# Cytosolic Fe-S cluster assembly factor NUBP2 (NUBP2), Homo sapiens (entries 1 to 203 of 610)

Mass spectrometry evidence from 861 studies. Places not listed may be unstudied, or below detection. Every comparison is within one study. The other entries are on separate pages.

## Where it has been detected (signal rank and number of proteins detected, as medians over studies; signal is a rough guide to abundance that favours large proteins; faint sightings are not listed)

- Ishikawa cells: no. 260 of 3900 (1 study)
- HEK293A cells: no. 540 of 4400 (1 study)
- Burkitt lymphoma tumor: no. 620 of 4900 (1 study)
- cultured adipocytes: no. 700 of 6000 (1 study)
- synovial fibroblasts: no. 890 of 6000 (1 study)
- bone marrow mesenchymal stromal cells: no. 880 of 5800 (1 study)
- dental pulp stem cells: no. 800 of 4400 (1 study)
- jejunal enteroids: no. 1100 of 6700 (1 study)
- OPM-2 cells: no. 1200 of 8100 (1 study)
- prostate tumor orthograft (Homo sapiens with Mus musculus): no. 750 of 3000 (1 study)
- LM3 cells: no. 1000 of 5300 (1 study)
- prostate cancer cells: no. 1300 of 8400 (2 studies)
- QBI-293 cells: no. 1200 of 7000 (1 study)
- epithelial cells: no. 790 of 2900 (1 study)
- blood: no. 870 of 3400 (1 study)
- cardiac organoids: no. 1100 of 5200 (2 studies, 720 to 1500)
- bone marrow mesenchymal stem cells: no. 650 of 1700 (1 study)
- jejunal enterocytes: no. 1200 of 6200 (1 study)
- Huh7 xenograft tumor (Homo sapiens with Mus musculus): no. 1000 of 4400 (1 study)
- HepAD38 cells: no. 1000 of 4400 (1 study)
- jejunal mucosa: no. 1300 of 6400 (1 study)
- intestinal epithelial cell monolayers: no. 1200 of 5500 (1 study)
- NT2-D1 cells: no. 1100 of 4800 (1 study)
- A549 cells (Homo sapiens with Influenza B virus): no. 1200 of 5300 (1 study)
- LS1034 cells: no. 1500 of 7900 (1 study)
- trophectoderm-like cells: no. 1600 of 8600 (1 study)
- Flp-In 293 cells: no. 1500 of 7700 (1 study)
- HEK293 Flp-In cells: no. 1600 of 8400 (1 study)
- ChiPS4 cells: no. 1100 of 3900 (1 study)
- MD55A3 cells: no. 1600 of 7700 (1 study)
- T-REx-293 cells: no. 1500 of 7100 (2 studies, 420 to 2700)
- JeKo-1 cells: no. 1400 of 5500 (1 study)
- coronary artery smooth muscle cells: no. 1100 of 3800 (1 study)
- frontal lobe: no. 1000 of 3000 (1 study)
- carotid atherosclerotic plaque: no. 1300 of 4400 (1 study)
- articular chondrocytes: no. 1600 of 7200 (1 study)
- lymphoma cell lines: no. 1800 of 9100 (1 study)
- mobilized peripheral blood CD34+ cells: no. 1700 of 8300 (1 study)
- RKO cells: no. 1500 of 5900 (5 studies, 1200 to 3800)
- MFM223 and MDA-MB-231 cells: no. 1600 of 6900 (1 study)
- teratoma: no. 1100 of 3400 (1 study)
- MO3.13 cells: no. 860 of 2000 (3 studies, 460 to 870)
- EA.hy926 cells: no. 1700 of 7900 (2 studies, 1200 to 2200)
- leukemic stem/progenitor cells: no. 1800 of 7800 (1 study)
- OVCAR-8 cells: no. 1600 of 6300 (2 studies, 1400 to 1800)
- A549-ACE2 cells (Homo sapiens with Severe acute respiratory syndrome-related coronavirus): no. 1500 of 5700 (1 study)
- memory T cells: no. 1500 of 5500 (1 study)
- iPSC-derived macrophages: no. 1700 of 7200 (2 studies, 1100 to 2300)
- NCI-H292 cells: no. 1600 of 6000 (1 study)
- sputum: no. 1100 of 2600 (1 study)
- HMy2.C1R cells: no. 1900 of 7700 (1 study)
- HL-60 cells: no. 1600 of 5500 (4 studies, 310 to 2400)
- femoral artery: no. 1300 of 3600 (1 study)
- H1975 cells: no. 1200 of 3000 (1 study)
- sperm: no. 1300 of 3300 (8 studies, middle half 1000 to 2100)
- H4 cells: no. 1600 of 5100 (1 study)
- NIH:OVCAR-3 cells: no. 1500 of 4900 (1 study)
- iPSC-derived cardiomyocyte differentiation culture: no. 1500 of 4400 (1 study)
- RPMI-8226 cells: no. 1700 of 6200 (2 studies, 1300 to 2200)
- SW1463 cells: no. 2100 of 8600 (1 study)
- organotypic epidermis: no. 1900 of 6700 (1 study)
- A375R cells: no. 1700 of 5600 (1 study)
- SD-1 cells: no. 1700 of 5700 (1 study)
- K562 cells: no. 1800 of 6100 (21 studies, middle half 1400 to 2900)
- SU-DIPGXIII cells: no. 1200 of 2600 (1 study)
- RT-112 cells: no. 1200 of 2600 (2 studies, 840 to 1500)
- coronary artery endothelial cells: no. 1600 of 4800 (2 studies, 1300 to 1900)
- brain endothelial cells: no. 2200 of 8500 (1 study)
- OECM-1 cells: no. 1900 of 6700 (1 study)
- SK-MEL-239 cells: no. 1600 of 4700 (1 study)
- AC16 cells: no. 1900 of 6500 (2 studies, 1700 to 2100)
- U2OS cells: no. 1800 of 5900 (16 studies, middle half 1600 to 2900)
- 786-O cells: no. 960 of 1600 (1 study)
- kidney endothelial cells: no. 2200 of 8500 (1 study)
- blood outgrowth endothelial cells: no. 2200 of 8300 (1 study)
- MV4-11 cells: no. 1900 of 6300 (6 studies, 1200 to 4800)
- skin organoid epidermis: no. 2000 of 7100 (1 study)
- SK-N-BE(2)-C cells: no. 1600 of 4700 (1 study)
- SCaBER cells: no. 1800 of 5400 (1 study)
- umbilical vein endothelial cells: no. 1800 of 5600 (4 studies, 330 to 2200)
- Panc 10.05 cells: no. 1800 of 5500 (1 study)
- LP-1 cells: no. 2200 of 8100 (1 study)
- A2780 cells: no. 1900 of 6100 (4 studies, 1000 to 3100)
- conventional CD4+ T cells: no. 1300 of 3000 (1 study)
- A375 cells: no. 1900 of 6000 (13 studies, middle half 1500 to 2800)
- monocytes: no. 1400 of 3400 (2 studies, 1200 to 1600)
- monocytes (Homo sapiens with Zika virus): no. 1300 of 2800 (1 study)
- MelJuSo cells: no. 1700 of 5000 (2 studies, 1300 to 2200)
- ACH-3P cells: no. 1200 of 2600 (1 study)
- mature monocyte-derived dendritic cells (Homo sapiens with human herpesvirus 1): no. 1500 of 3800 (1 study)
- iPSC-derived neurons: no. 2000 of 6800 (6 studies, 1400 to 3900)
- lung endothelial cells: no. 2300 of 8500 (1 study)
- Jurkat cells: no. 2000 of 6300 (16 studies, middle half 1400 to 2300)
- lung adenocarcinoma cells: no. 2100 of 7100 (2 studies, 1900 to 2200)
- PL-21 cells: no. 1900 of 5700 (1 study)
- THP-1 cells (Homo sapiens with Semliki Forest virus): no. 1700 of 4900 (1 study)
- MOLM-13 cells: no. 1900 of 5800 (3 studies, 550 to 1900)
- heart left ventricle: no. 1800 of 5500 (3 studies, 1800 to 2300)
- hepatocyte spheroids: no. 1400 of 3200 (1 study)
- liver endothelial cells: no. 2300 of 8400 (1 study)
- HepG2 cells: no. 2100 of 6700 (17 studies, middle half 1800 to 2600)
- induced pluripotent stem cells: no. 2200 of 7900 (12 studies, middle half 1900 to 2400)
- telencephalic organoids: no. 1900 of 5900 (1 study)
- AsPC-1 cells: no. 1800 of 5300 (2 studies, 1400 to 2300)
- regulatory T cells: no. 1400 of 3100 (1 study)
- endothelial colony forming cells: no. 2300 of 8300 (1 study)
- medulloblastoma: no. 2200 of 7700 (2 studies, 1900 to 2500)
- ABC-1 cells: no. 1500 of 3300 (1 study)
- OV81.2 cells: no. 2200 of 7200 (1 study)
- cardiac endothelial cells: no. 2300 of 8400 (1 study)
- aortic endothelial cells: no. 2400 of 8600 (1 study)
- lentoid bodies: no. 2400 of 8700 (1 study)
- HUVEC: no. 2200 of 7500 (4 studies, 1800 to 3200)
- BT12 cells: no. 1200 of 2400 (1 study)
- cancer-associated fibroblasts: no. 2100 of 6700 (2 studies, 1200 to 3000)
- SK-N-BE(2) cells (Homo sapiens with Human alphaherpesvirus 3): no. 1900 of 5600 (1 study)
- SUM159PT cells: no. 1900 of 5600 (4 studies, 440 to 3800)
- HEK293T cells: no. 1900 of 5500 (37 studies, middle half 1300 to 2500)
- MEG-01 cells: no. 2200 of 7400 (1 study)
- EOL-1 cells: no. 2000 of 5900 (1 study)
- OCI-AML5 cells: no. 2000 of 5900 (1 study)
- monocyte-derived macrophages: no. 2000 of 5700 (4 studies, 1400 to 2500)
- naive T cells: no. 1900 of 5400 (1 study)
- LS174T cells: no. 1800 of 4700 (2 studies, 1400 to 2200)
- iPSC-derived dopaminergic neurons: no. 2500 of 8800 (1 study)
- enteroids: no. 2100 of 6300 (1 study)
- myocardium: no. 2100 of 6000 (1 study)
- brain organoids (Homo sapiens with Oropouche virus): no. 1900 of 5200 (1 study)
- GP2d cells: no. 2100 of 6200 (1 study)
- lung tumor: no. 1700 of 4100 (4 studies, 500 to 2100)
- RS4;11 cells: no. 2100 of 5800 (1 study)
- microglia: no. 2300 of 7200 (1 study)
- KARPAS-45 cells: no. 1600 of 3400 (1 study)
- AMO-1 cells: no. 1700 of 3900 (2 studies, 1700 to 1800)
- N/TERT keratinocytes: no. 1900 of 4700 (1 study)
- MCF-7 cells: no. 1900 of 4600 (29 studies, middle half 1300 to 2800)
- SK-N-BE(2) cells: no. 2000 of 5600 (1 study)
- A549-ACE2 cells: no. 2000 of 5400 (2 studies, 1500 to 2600)
- RPE1 cells: no. 1900 of 4600 (3 studies, 1200 to 2400)
- A1847 cells: no. 1800 of 4400 (1 study)
- NUGC cells: no. 1300 of 2200 (1 study)
- CD3+ T cells: no. 1500 of 3100 (1 study)
- UT-7 cells: no. 2100 of 5900 (1 study)
- cancer cell lines: no. 2300 of 6900 (2 studies, 1300 to 3400)
- HAP1 cells: no. 2300 of 7000 (11 studies, middle half 2000 to 3100)
- skin tumor: no. 2200 of 6500 (1 study)
- HCT116 cells: no. 2100 of 5700 (25 studies, middle half 1600 to 2900)
- iPSC-derived cardiomyocytes: no. 2200 of 6400 (4 studies, 1400 to 3000)
- A549-ACE2 cells (Homo sapiens with Severe acute respiratory syndrome coronavirus 2): no. 2100 of 5400 (2 studies, 1600 to 2500)
- HT-1080 cells: no. 2000 of 5000 (5 studies, 120 to 3300)
- SW48 cells: no. 1600 of 3400 (1 study)
- SK-BR-3 cells: no. 2100 of 5600 (3 studies, 1300 to 3700)
- medulloblastoma tumor: no. 2500 of 8300 (1 study)
- HEK293 cells: no. 2300 of 6600 (39 studies, middle half 1500 to 3200)
- lymphoblastoid cells: no. 1700 of 3600 (2 studies, 1400 to 2000)
- skin fibroblasts: no. 1900 of 4500 (6 studies, 1300 to 3100)
- cerebral organoids: no. 2300 of 6800 (5 studies, 1900 to 2900)
- MM6 cells: no. 2200 of 5900 (1 study)
- MM.1S cells: no. 2100 of 5600 (8 studies, middle half 1200 to 2400)
- THP-1 cells: no. 2200 of 5900 (9 studies, middle half 1800 to 2400)
- HT-29 cells: no. 2600 of 8300 (4 studies, 1500 to 2700)
- Mono-Mac-6 cells: no. 2200 of 6000 (1 study)
- CD34+ hematopoietic stem/progenitor cells: no. 2400 of 7000 (1 study)
- iPSC-derived endothelial cells: no. 2400 of 6700 (1 study)
- endometrium: no. 1800 of 4000 (1 study)
- LGG275 astrocytoma cells: no. 2100 of 5300 (1 study)
- iPSC-derived microglia: no. 2300 of 6500 (3 studies, 1300 to 3200)
- vertebra bone marrow: no. 2100 of 5400 (1 study)
- HBEC3-KT cells: no. 2000 of 4600 (1 study)
- BJ fibroblasts: no. 1400 of 2500 (1 study)
- MDA-MB-415 cells: no. 1800 of 4000 (1 study)
- A431/CCKBR cells: no. 1700 of 3500 (1 study)
- NCI-H660 cells: no. 2800 of 9500 (1 study)
- LUHMES cells: no. 2000 of 4700 (2 studies, 1800 to 2200)
- MCF7-TR cells: no. 1600 of 3100 (1 study)
- low-grade serous ovarian cancer cells: no. 1700 of 3400 (1 study)
- A549 cells: no. 2300 of 6300 (22 studies, middle half 1500 to 3000)
- neural stem cells: no. 2700 of 8400 (2 studies, 1200 to 4100)
- SKM-1 cells: no. 2300 of 6000 (1 study)
- OVCAR-3 cells: no. 2700 of 8700 (2 studies, 2100 to 3300)
- ML-2 cells: no. 2200 of 5800 (1 study)
- mesenchymal stem cells: no. 2400 of 6800 (3 studies, 1900 to 4200)
- iPS cells: no. 1800 of 3800 (4 studies, 1400 to 3900)
- ME-1 cells: no. 2200 of 5800 (1 study)
- LNCaP cells: no. 2400 of 6400 (4 studies, 2200 to 2700)
- HaCaT cells: no. 2700 of 8400 (3 studies, 2500 to 3500)
- H1299 cells: no. 2300 of 5900 (2 studies, 1600 to 2900)
- DLD-1 cells: no. 2000 of 4600 (7 studies, 1500 to 2800)
- skeletal muscle: no. 1700 of 3100 (8 studies, middle half 1500 to 1800)
- OCI-AML3 cells: no. 2000 of 4300 (3 studies, 1200 to 2400)
- CFPAC-1 cells: no. 1400 of 2100 (1 study)
- A549 cells (Homo sapiens with Severe acute respiratory syndrome coronavirus 2): no. 2300 of 6000 (2 studies, 2000 to 2600)
- 22Rv1 cells: no. 2200 of 5200 (7 studies, 1200 to 4800)
- Ramos cells: no. 2200 of 5500 (4 studies, 1700 to 2800)
- monocyte-derived mature dendritic cells (Homo sapiens with Human alphaherpesvirus 2): no. 1900 of 3900 (1 study)
- tear fluid: no. 1700 of 3200 (2 studies)
- 1BR3-hTERT cells: no. 2600 of 7400 (1 study)
- ES-2 cells: no. 2100 of 4800 (1 study)
- KG-1 cells: no. 2400 of 6000 (1 study)
- olfactory neuroepithelial cells: no. 1600 of 2900 (1 study)
- SUP-T1 cells: no. 1700 of 3100 (1 study)
- BT-20 cells: no. 1900 of 4000 (1 study)
- A549-hACE2 cells: no. 2500 of 6700 (1 study)